# MGAL_10B068196 – Programmed cell death 6-interacting protein, Mytilus galloprovincialis [A0A8B6D9E3]

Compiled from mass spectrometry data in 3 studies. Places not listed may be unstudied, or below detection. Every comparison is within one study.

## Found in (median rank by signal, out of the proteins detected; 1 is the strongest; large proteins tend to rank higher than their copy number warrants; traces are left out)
- gill — #97 of 3600 (1 study)
- hemocytes — #120 of 1100 (1 study)
- oocytes — #620 of 2700 (1 study)